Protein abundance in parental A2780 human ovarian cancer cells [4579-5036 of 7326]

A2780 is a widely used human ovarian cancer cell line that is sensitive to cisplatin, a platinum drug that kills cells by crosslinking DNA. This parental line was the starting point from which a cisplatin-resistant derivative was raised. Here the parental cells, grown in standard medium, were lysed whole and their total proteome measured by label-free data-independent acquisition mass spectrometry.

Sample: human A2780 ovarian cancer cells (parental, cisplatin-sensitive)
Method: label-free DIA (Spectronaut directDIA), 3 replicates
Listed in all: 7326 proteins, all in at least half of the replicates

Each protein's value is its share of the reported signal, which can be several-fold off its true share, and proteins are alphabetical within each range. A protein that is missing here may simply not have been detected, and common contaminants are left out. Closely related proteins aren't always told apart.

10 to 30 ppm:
gene	protein name
AASS	Alpha-aminoadipic semialdehyde synthase, mitochondrial
ABL2	Tyrosine-protein kinase ABL2
ACADS	Short-chain specific acyl-CoA dehydrogenase, mitochondrial
ACSL1	Long-chain-fatty-acid--CoA ligase 1
ADGRL1	Adhesion G protein-coupled receptor L1
AFDN	Afadin
AFF4	AF4/FMR2 family member 4
AGPAT5	1-acyl-sn-glycerol-3-phosphate acyltransferase epsilon
AIRIM	AFG2-interacting ribosome maturation factor
AKAP10	A-kinase anchor protein 10, mitochondrial
ALG13	UDP-N-acetylglucosamine transferase subunit ALG13
ALKBH1	Nucleic acid dioxygenase ALKBH1
ALKBH6	Probable RNA/DNA demethylase ALKBH6
ALKBH7	Alpha-ketoglutarate-dependent dioxygenase alkB homolog 7, mitochondrial
ALMS1	Centrosome-associated protein ALMS1
ANGEL2	Protein angel homolog 2
ANKEF1	Ankyrin repeat and EF-hand domain-containing protein 1
ANKRD27	Ankyrin repeat domain-containing protein 27
ANKS1A	Ankyrin repeat and SAM domain-containing protein 1A
AP4E1	AP-4 complex subunit epsilon-1
AP4M1	AP-4 complex subunit mu-1
APOOL	MICOS complex subunit MIC27
APP	Amyloid-beta precursor protein
APTX	Aprataxin
ARHGAP12	Rho GTPase-activating protein 12
ARID4A	AT-rich interactive domain-containing protein 4A
ARK2N	Protein ARK2N
ARL2BP	ADP-ribosylation factor-like protein 2-binding protein
ARMC10	Armadillo repeat-containing protein 10
ASAP1	Arf-GAP with SH3 domain, ANK repeat and PH domain-containing protein 1
ASPH	Aspartyl/asparaginyl beta-hydroxylase
ATAD2	ATPase family AAA domain-containing protein 2
ATG2B	Autophagy-related protein 2 homolog B
ATP6V0A2	V-type proton ATPase 116 kDa subunit a 2
AVEN	Cell death regulator Aven
B3GAT3	Galactosylgalactosylxylosylprotein 3-beta-glucuronosyltransferase 3
BAZ1B	Tyrosine-protein kinase BAZ1B
BCL7B	B-cell CLL/lymphoma 7 protein family member B
BCL7C	B-cell CLL/lymphoma 7 protein family member C
BEND3	BEN domain-containing protein 3
BIRC2	Baculoviral IAP repeat-containing protein 2
BMI1	Polycomb complex protein BMI-1
BNIP2	BCL2/adenovirus E1B 19 kDa protein-interacting protein 2
BOD1	Biorientation of chromosomes in cell division protein 1
BORCS6	BLOC-1-related complex subunit 6
BORCS7	BLOC-1-related complex subunit 7
BRAF	Serine/threonine-protein kinase B-raf
BRAP	BRCA1-associated protein
BRCA1	Breast cancer type 1 susceptibility protein
BRD8	Bromodomain-containing protein 8
BRIP1	Fanconi anemia group J protein
BRMS1L	Breast cancer metastasis-suppressor 1-like protein
BUB1	Mitotic checkpoint serine/threonine-protein kinase BUB1
C15orf40	UPF0235 protein C15orf40
C2orf76	UPF0538 protein C2orf76
C7orf25	UPF0415 protein C7orf25
CACTIN	Splicing factor Cactin
CACUL1	CDK2-associated and cullin domain-containing protein 1
CAMSAP2	Calmodulin-regulated spectrin-associated protein 2
CANT1	Soluble calcium-activated nucleotidase 1
CARNMT1	Carnosine N-methyltransferase
CASC3	Protein CASC3
CAST	Calpastatin
CBLN2	Cerebellin-2
CBR4	3-oxoacyl-[acyl-carrier-protein] reductase
CBX2	Chromobox protein homolog 2
CCDC102A	Coiled-coil domain-containing protein 102A
CCDC71L	Coiled-coil domain-containing protein 71L
CCDC97	Coiled-coil domain-containing protein 97
CD320	CD320 antigen
CD46	Membrane cofactor protein
CDCA8	Borealin
CDYL	Chromodomain Y-like protein
CEP41	Centrosomal protein of 41 kDa
CEP76	Centrosomal protein of 76 kDa
CHCHD4	Mitochondrial intermembrane space import and assembly protein 40
CHKA	Choline kinase alpha
CHP1	Calcineurin B homologous protein 1
CHPF	Chondroitin sulfate synthase 2
CHST14	Carbohydrate sulfotransferase 14
CIR1	Corepressor interacting with RBPJ 1
CKS2	Cyclin-dependent kinases regulatory subunit 2
CLASRP	CLK4-associating serine/arginine rich protein
CMTM3	CKLF-like MARVEL transmembrane domain-containing protein 3
CNOT4	CCR4-NOT transcription complex subunit 4
CNTNAP1	Contactin-associated protein 1
COL18A1	Collagen alpha-1(XVIII) chain
COL6A1	Collagen alpha-1(VI) chain
COLGALT2	Procollagen galactosyltransferase 2
COQ3	Ubiquinone biosynthesis O-methyltransferase, mitochondrial
COQ7	NADPH-dependent 3-demethoxyubiquinone 3-hydroxylase, mitochondrial
COQ8A	Atypical kinase COQ8A, mitochondrial
COX16	Cytochrome c oxidase assembly protein COX16 homolog, mitochondrial
CPNE7	Copine-7
CPQ	Carboxypeptidase Q
CRAT	Carnitine O-acetyltransferase
CRBN	Protein cereblon
CROCC	Rootletin
CRTC3	CREB-regulated transcription coactivator 3
CTSZ	Cathepsin Z
CWF19L2	CWF19-like protein 2
CXXC1	CXXC-type zinc finger protein 1
CYB5R2	NADH-cytochrome b5 reductase 2
DCP2	m7GpppN-mRNA hydrolase
DDA1	DET1- and DDB1-associated protein 1
DDHD2	Triacylglycerol hydrolase DDHD2
DDI1	Protein DDI1 homolog 1
DDX55	ATP-dependent RNA helicase DDX55
DGKD	Diacylglycerol kinase delta
DGUOK	Deoxyguanosine kinase, mitochondrial
DHCR7	7-dehydrocholesterol reductase
DHODH	Dihydroorotate dehydrogenase (quinone), mitochondrial
DHRS2	Dehydrogenase/reductase SDR family member 2, mitochondrial
DHX35	Probable ATP-dependent RNA helicase DHX35
DLGAP4	Disks large-associated protein 4
DLGAP5	Disks large-associated protein 5
DMXL2	DmX-like protein 2
DNAJB4	DnaJ homolog subfamily B member 4
DNAJC21	DnaJ homolog subfamily C member 21
DPH2	2-(3-amino-3-carboxypropyl)histidine synthase subunit 2
DPH3	Diphthamide biosynthesis protein 3
DSN1	Kinetochore-associated protein DSN1 homolog
DTHD1	Death domain-containing protein 1
DUS1L	tRNA-dihydrouridine(16/17) synthase [NAD(P)(+)]-like
EAPP	E2F-associated phosphoprotein
EBP	3-beta-hydroxysteroid-Delta(8),Delta(7)-isomerase
EEFSEC	Selenocysteine-specific elongation factor
ELF2	ETS-related transcription factor Elf-2
ELK1	ETS domain-containing protein Elk-1
ELP4	Elongator complex protein 4
ENGASE	Cytosolic endo-beta-N-acetylglucosaminidase
EPHA3	Ephrin type-A receptor 3
ERCC4	DNA repair endonuclease XPF
ETV6	Transcription factor ETV6
FADS1	Acyl-CoA (8-3)-desaturase
FAM117B	Protein FAM117B
FAM168A	Protein FAM168A
FAM32A	Protein FAM32A
FAM83D	Protein FAM83D
FASTKD1	FAST kinase domain-containing protein 1, mitochondrial
FAT1	Protocadherin Fat 1
FBXL12	F-box/LRR-repeat protein 12
FBXL19	F-box/LRR-repeat protein 19
FBXW11	F-box/WD repeat-containing protein 11
FGF2	Fibroblast growth factor 2
FHIP2A	FHF complex subunit HOOK interacting protein 2A
FN3KRP	Ketosamine-3-kinase
FPGT	Fucose-1-phosphate guanylyltransferase
FSAF1	40S small subunit processome assembly factor 1
FTL	Ferritin light chain
FYCO1	FYVE and coiled-coil domain-containing protein 1
FYTTD1	UAP56-interacting factor
GALNS	N-acetylgalactosamine-6-sulfatase
GCC1	GRIP and coiled-coil domain-containing protein 1
GCC2	GRIP and coiled-coil domain-containing protein 2
GEMIN8	Gem-associated protein 8
GGA3	ADP-ribosylation factor-binding protein GGA3
GKAP1	G kinase-anchoring protein 1
GLA	Alpha-galactosidase A
GLI2	Zinc finger protein GLI2
GLRX2	Glutaredoxin-2, mitochondrial
GLT8D2	Glycosyltransferase 8 domain-containing protein 2
GMEB2	Glucocorticoid modulatory element-binding protein 2
GNB1L	Guanine nucleotide-binding protein subunit beta-like protein 1
GOLGA5	Golgin subfamily A member 5
GOLIM4	Golgi integral membrane protein 4
GOLM1	Golgi membrane protein 1
GORASP1	Golgi reassembly-stacking protein 1
GOSR2	Golgi SNAP receptor complex member 2
GPATCH11	G patch domain-containing protein 11
GPATCH2	G patch domain-containing protein 2
GPX8	Probable glutathione peroxidase 8
GTF2H5	General transcription factor IIH subunit 5
GTPBP6	Putative GTP-binding protein 6
GULP1	PTB domain-containing engulfment adapter protein 1
H6PD	GDH/6PGL endoplasmic bifunctional protein
HACE1	E3 ubiquitin-protein ligase HACE1
HDAC4	Histone deacetylase 4
HDAC5	Histone deacetylase 5
HDDC3	Guanosine-3',5'-bis(diphosphate) 3'-pyrophosphohydrolase MESH1
HEMK2	Methyltransferase HEMK2
HERC1	Probable E3 ubiquitin-protein ligase HERC1
HMOX2	Heme oxygenase 2
HOXC8	Homeobox protein Hox-C8
HSBP1	Heat shock factor-binding protein 1
HSCB	Iron-sulfur cluster co-chaperone protein HscB
HSD17B12	Very-long-chain 3-oxoacyl-CoA reductase
HSD17B8	(3R)-3-hydroxyacyl-CoA dehydrogenase
HSPA1L	Heat shock 70 kDa protein 1-like
INCENP	Inner centromere protein
INTS12	Integrator complex subunit 12
INTS15	Integrator complex subunit 15
ISCA1	Iron-sulfur cluster assembly 1 homolog, mitochondrial
ITCH	E3 ubiquitin-protein ligase Itchy homolog
ITGA1	Integrin alpha-1
JAM3	Junctional adhesion molecule C
JUNB	Transcription factor JunB
KATNA1	Katanin p60 ATPase-containing subunit A1
KCTD3	BTB/POZ domain-containing protein KCTD3
KIF20A	Kinesin-like protein KIF20A
KLF16	Krueppel-like factor 16
KMT2A	Histone-lysine N-methyltransferase 2A
KREMEN2	Kremen protein 2
LGALSL	Galectin-related protein
LPCAT1	Lysophosphatidylcholine acyltransferase 1
LSR	Lipolysis-stimulated lipoprotein receptor
LXN	Latexin
LYRM4	LYR motif-containing protein 4
MAB21L1	Putative nucleotidyltransferase MAB21L1
MAB21L2	Protein mab-21-like 2
MAEA	E3 ubiquitin-protein transferase MAEA
MAGED1	Melanoma-associated antigen D1
MAGT1	Dolichyl-diphosphooligosaccharide--protein glycosyltransferase subunit MAGT1
MALRD1	MAM and LDL-receptor class A domain-containing protein 1
MAN2A1	Alpha-mannosidase 2
MARCHF5	E3 ubiquitin-protein ligase MARCHF5
MAZ	Myc-associated zinc finger protein
MBD2	Methyl-CpG-binding domain protein 2
MEAK7	MTOR-associated protein MEAK7
MED13L	Mediator of RNA polymerase II transcription subunit 13-like
MEOX2	Homeobox protein MOX-2
METTL21A	Protein N-lysine methyltransferase METTL21A
METTL26	Methyltransferase-like 26
MGAT2	Alpha-1,6-mannosyl-glycoprotein 2-beta-N-acetylglucosaminyltransferase
MIA2	Melanoma inhibitory activity protein 2
MICOS13	MICOS complex subunit MIC13
MIS12	Protein MIS12 homolog
MIS18A	Protein Mis18-alpha
MLEC	Malectin
MMAB	Corrinoid adenosyltransferase MMAB
MME	Neprilysin
MMP10	Stromelysin-2
MOCS2	Molybdopterin synthase catalytic subunit
MOCS3	Adenylyltransferase and sulfurtransferase MOCS3
MORF4L2	Mortality factor 4-like protein 2
MPZL1	Myelin protein zero-like protein 1
MRC2	C-type mannose receptor 2
MRFAP1	MORF4 family-associated protein 1
MRM2	rRNA methyltransferase 2, mitochondrial
MRPL32	Large ribosomal subunit protein bL32m
MRPL52	Large ribosomal subunit protein mL52
MRPL57	Large ribosomal subunit protein mL63
MRPS18C	Small ribosomal subunit protein bS18m
MTERF4	Transcription termination factor 4, mitochondrial
MTG1	Mitochondrial ribosome-associated GTPase 1
MTG2	Mitochondrial ribosome-associated GTPase 2
MTMR9	Myotubularin-related protein 9
MTR	Methionine synthase
MVK	Mevalonate kinase
MYCBP2	E3 ubiquitin-protein ligase MYCBP2
MYO1B	Unconventional myosin-Ib
MYO5A	Unconventional myosin-Va
N4BP1	NEDD4-binding protein 1
NAA40	N-alpha-acetyltransferase 40
NCOA2	Nuclear receptor coactivator 2
NDUFB5	NADH dehydrogenase [ubiquinone] 1 beta subcomplex subunit 5, mitochondrial
NDUFB8	NADH dehydrogenase [ubiquinone] 1 beta subcomplex subunit 8, mitochondrial
NEPRO	Nucleolus and neural progenitor protein
NIBAN1	Protein Niban 1
NIPBL	Nipped-B-like protein
NKIRAS2	NF-kappa-B inhibitor-interacting Ras-like protein 2
NME6	Nucleoside diphosphate kinase 6
NMNAT1	Nicotinamide/nicotinic acid mononucleotide adenylyltransferase 1
NOA1	Nitric oxide-associated protein 1
NOL8	Nucleolar protein 8
NPC1	NPC intracellular cholesterol transporter 1
NPRL3	GATOR1 complex protein NPRL3
NRGN	Neurogranin
NSMCE1	Non-structural maintenance of chromosomes element 1 homolog
NSMCE2	E3 SUMO-protein ligase NSE2
NUBPL	Iron-sulfur cluster transfer protein NUBPL
NUDT15	Nucleotide triphosphate diphosphatase NUDT15
ODR4	Protein odr-4 homolog
OXNAD1	Oxidoreductase NAD-binding domain-containing protein 1
PAAT	ATPase PAAT
PACS1	Phosphofurin acidic cluster sorting protein 1
PAN3	PAN2-PAN3 deadenylation complex subunit PAN3
PATZ1	POZ-, AT hook-, and zinc finger-containing protein 1
PAXIP1	PAX-interacting protein 1
PCGF1	Polycomb group RING finger protein 1
PDK3	[Pyruvate dehydrogenase (acetyl-transferring)] kinase isozyme 3, mitochondrial
PDLIM2	PDZ and LIM domain protein 2
PDLIM4	PDZ and LIM domain protein 4
PDP2	[Pyruvate dehydrogenase [acetyl-transferring]]-phosphatase 2, mitochondrial
PET100	Protein PET100 homolog, mitochondrial
PI4KB	Phosphatidylinositol 4-kinase beta
PIAS4	E3 SUMO-protein ligase PIAS4
PIBF1	Progesterone-induced-blocking factor 1
PIKFYVE	1-phosphatidylinositol 3-phosphate 5-kinase
PNPLA2	Patatin-like phospholipase domain-containing protein 2
POC1B	POC1 centriolar protein homolog B
POLG	DNA polymerase subunit gamma-1
POSTN	Periostin
PPP1R14A	Protein phosphatase 1 regulatory subunit 14A
PPP2R2D	Serine/threonine-protein phosphatase 2A 55 kDa regulatory subunit B delta isoform
PPP2R3A	Serine/threonine-protein phosphatase 2A regulatory subunit B'' subunit alpha
PREPL	Prolyl endopeptidase-like
PRKCD	Protein kinase C delta type
PRR36	Proline-rich protein 36
PSMC3IP	Homologous-pairing protein 2 homolog
PTPN13	Tyrosine-protein phosphatase non-receptor type 13
PTPRS	Receptor-type tyrosine-protein phosphatase S
PTRH1	Peptidyl-tRNA hydrolase
QSER1	Glutamine and serine-rich protein 1
RAB6B	Ras-related protein Rab-6B
RABGAP1L	Rab GTPase-activating protein 1-like
RABGEF1	Rab5 GDP/GTP exchange factor
RACGAP1	Rac GTPase-activating protein 1
RAD18	E3 ubiquitin-protein ligase RAD18
RAD54B	DNA repair and recombination protein RAD54B
RAD54L2	Helicase ARIP4
RAI14	Ankycorbin
RALGAPA1	Ral GTPase-activating protein subunit alpha-1
RANGRF	Ran guanine nucleotide release factor
RAP1A	Ras-related protein Rap-1A
RBM23	Probable RNA-binding protein 23
RBM38	RNA-binding protein 38
RBSN	Rabenosyn-5
RDH11	Retinol dehydrogenase 11
REEP5	Receptor expression-enhancing protein 5
RETREG3	Reticulophagy regulator 3
RFLNB	Refilin-B
RFT1	Man(5)GlcNAc(2)-PP-dolichol translocation protein RFT1
RHBDD2	Rhomboid domain-containing protein 2
RIGI	Antiviral innate immune response receptor RIG-I
RINT1	RAD50-interacting protein 1
RIPOR1	Rho family-interacting cell polarization regulator 1
RMC1	Regulator of MON1-CCZ1 complex
RNF113A	E3 ubiquitin-protein ligase RNF113A
RNF34	E3 ubiquitin-protein ligase RNF34
RPUSD3	Mitochondrial mRNA pseudouridine synthase RPUSD3
RRP36	Ribosomal RNA processing protein 36 homolog
RSBN1	Lysine-specific demethylase 9
RUFY3	Protein RUFY3
RXRB	Retinoic acid receptor RXR-beta
SCD	Stearoyl-CoA desaturase
SDHAF3	Succinate dehydrogenase assembly factor 3, mitochondrial
SDR39U1	Epimerase family protein SDR39U1
SEC14L2	SEC14-like protein 2
SEC62	Translocation protein SEC62
SELENOI	Ethanolaminephosphotransferase 1
SELENOM	Selenoprotein M
SELENON	Selenoprotein N
SELENOO	Protein adenylyltransferase SelO, mitochondrial
SETD1B	Histone-lysine N-methyltransferase SETD1B
SETD2	Histone-lysine N-methyltransferase SETD2
SETDB1	Histone-lysine N-methyltransferase SETDB1
SH2B1	SH2B adapter protein 1
SH3BGR	SH3 domain-binding glutamic acid-rich protein
SH3BGRL2	SH3 domain-binding glutamic acid-rich-like protein 2
SH3KBP1	SH3 domain-containing kinase-binding protein 1
SHOC2	Leucine-rich repeat protein SHOC-2
SHROOM1	Protein Shroom1
SHTN1	Shootin-1
SIAH1	E3 ubiquitin-protein ligase SIAH1
SIRT3	NAD-dependent protein deacetylase sirtuin-3, mitochondrial
SKA2	Spindle and kinetochore-associated protein 2
SKA3	Spindle and kinetochore-associated protein 3
SLC11A2	Natural resistance-associated macrophage protein 2
SLC25A20	Mitochondrial carnitine/acylcarnitine carrier protein
SLC25A33	Solute carrier family 25 member 33
SLC35A4	SLC35A4 upstream open reading frame protein
SLC35F6	Solute carrier family 35 member F6
SLC38A1	Sodium-coupled neutral amino acid symporter 1
SMAD5	Mothers against decapentaplegic homolog 5
SMG7	Nonsense-mediated mRNA decay factor SMG7
SMIM26	Small integral membrane protein 26
SNX8	Sorting nexin-8
SPECC1L	Cytospin-A
SPRY2	Protein sprouty homolog 2
SPTBN2	Spectrin beta chain, non-erythrocytic 2
SRBD1	S1 RNA-binding domain-containing protein 1
SRCAP	Helicase SRCAP
SRR	Serine racemase
SSBP2	Single-stranded DNA-binding protein 2
STAG1	Cohesin subunit SA-1
STX12	Syntaxin-12
STX17	Syntaxin-17
STXBP2	Syntaxin-binding protein 2
TACC1	Transforming acidic coiled-coil-containing protein 1
TAF2	Transcription initiation factor TFIID subunit 2
TAF5L	TAF5-like RNA polymerase II p300/CBP-associated factor-associated factor 65 kDa subunit 5L
TANGO6	Transport and Golgi organization protein 6 homolog
TAP2	Antigen peptide transporter 2
TASP1	Threonine aspartase 1
TBC1D17	TBC1 domain family member 17
TBC1D22B	TBC1 domain family member 22B
TBC1D24	TBC1 domain family member 24
TBP	TATA-box-binding protein
TCF20	Transcription factor 20
TCF25	Ribosome quality control complex subunit TCF25
TFDP1	Transcription factor Dp-1
THNSL1	Threonine synthase-like 1
TIMM21	Mitochondrial import inner membrane translocase subunit Tim21
TIMMDC1	Complex I assembly factor TIMMDC1, mitochondrial
TINF2	TERF1-interacting nuclear factor 2
TLE4	Transducin-like enhancer protein 4
TMED3	Transmembrane emp24 domain-containing protein 3
TMEM30A	Cell cycle control protein 50A
TMEM43	Transmembrane protein 43
TMEM87A	Transmembrane protein 87A
TMF1	TATA element modulatory factor
TOP3B	DNA topoisomerase 3-beta-1
TPGS1	Tubulin polyglutamylase complex subunit 1
TPX2	Targeting protein for Xklp2
TRABD	TraB domain-containing protein
TRAPPC11	Trafficking protein particle complex subunit 11
TRAPPC12	Trafficking protein particle complex subunit 12
TRAPPC9	Trafficking protein particle complex subunit 9
TRIM41	E3 ubiquitin-protein ligase TRIM41
TRIM65	E3 ubiquitin-protein ligase TRIM65
TRIM71	E3 ubiquitin-protein ligase TRIM71
TRIT1	tRNA dimethylallyltransferase
TRPM4	Transient receptor potential cation channel subfamily M member 4
TRUB2	Pseudouridylate synthase TRUB2, mitochondrial
TSC1	Hamartin
TTC13	Tetratricopeptide repeat protein 13
TTF2	Transcription termination factor 2
TTL	Tubulin--tyrosine ligase
TUBGCP4	Gamma-tubulin complex component 4
TUSC2	Tumor suppressor candidate 2
UBAP1	Ubiquitin-associated protein 1
UBE2F	NEDD8-conjugating enzyme UBE2F
UBE2W	Ubiquitin-conjugating enzyme E2 W
UCK1	Uridine-cytidine kinase 1
UNG	Uracil-DNA glycosylase
UNK	RING finger protein unkempt homolog
USF1	Upstream stimulatory factor 1
USP34	Ubiquitin carboxyl-terminal hydrolase 34
VAMP3	Vesicle-associated membrane protein 3
VARS2	Valine--tRNA ligase, mitochondrial
VHL	von Hippel-Lindau disease tumor suppressor
VKORC1L1	Vitamin K epoxide reductase complex subunit 1-like protein 1
VPS37C	Vacuolar protein sorting-associated protein 37C
VPS41	Vacuolar protein sorting-associated protein 41 homolog
WASF1	Actin-binding protein WASF1
WDR35	WD repeat-containing protein 35
WDR59	GATOR2 complex protein WDR59
WDR76	WD repeat-containing protein 76
WRN	Bifunctional 3'-5' exonuclease/ATP-dependent helicase WRN
YEATS4	YEATS domain-containing protein 4
YIPF6	Protein YIPF6
ZBED1	E3 SUMO-protein ligase ZBED1
ZC3H7A	Zinc finger CCCH domain-containing protein 7A
ZFAND2B	AN1-type zinc finger protein 2B
ZFP91	E3 ubiquitin-protein ligase ZFP91
ZFYVE21	Zinc finger FYVE domain-containing protein 21
ZGPAT	Zinc finger CCCH-type with G patch domain-containing protein
ZMPSTE24	CAAX prenyl protease 1 homolog
ZNF574	Zinc finger protein 574
ZNF580	Zinc finger protein 580
ZNF592	Zinc finger protein 592
ZNF665	Zinc finger protein 665
ZNF771	Zinc finger protein 771
ZNF845	Zinc finger protein 845
ZNHIT6	Box C/D snoRNA protein 1
ZNRF2	E3 ubiquitin-protein ligase ZNRF2
ZZEF1	Zinc finger ZZ-type and EF-hand domain-containing protein 1